Large ribosomal subunit protein eL36z (RPL36A) in Arabidopsis thaliana [O80929]

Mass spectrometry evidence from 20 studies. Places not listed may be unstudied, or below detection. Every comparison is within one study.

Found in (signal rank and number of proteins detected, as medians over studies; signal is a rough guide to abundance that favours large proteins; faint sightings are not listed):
rosette	rank 610 of 4600 (2 studies, 590 to 630)
seed	rank 860 of 7800 (1 study)
root	rank 910 of 6600 (5 studies, 330 to 3700)
seedling	rank 1400 of 4700 (7 studies, 660 to 1800)
whole plant	rank 1900 of 4800 (4 studies, 740 to 2900)
shoot	rank 2200 of 6000 (3 studies, 620 to 4100)
mature pollen	rank 1900 of 3700 (1 study)

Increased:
roots of 11-day-old Arabidopsis thaliana seedlings; 10 mM KNO3 vs 1 mM KNO3, in anac mutant: 1.6-fold (n=3)

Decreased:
Arabidopsis thaliana plants; nitrogen starvation vs control with nitrogen, in atg7 knockout: 1.8-fold (n=4)
Arabidopsis thaliana plants; nitrogen starvation vs control with nitrogen, in atg8 nine-gene mutant: 1.6-fold (n=4)

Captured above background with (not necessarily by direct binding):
anti-GFP pull-downs from nuclear extracts of induced inflorescences of Arabidopsis thaliana pSPL:SPL-GFP pAP1:AP1-GR ap1 cal plants at 9 days after induction vs nuclear extracts of induced inflorescences of Arabidopsis thaliana pSPL:SPL-GFP pAP1:AP1-GR ap1 cal plants at 9 days after induction; SPL-GFP anti-GFP pull-down vs input: 8.5-fold (n=4)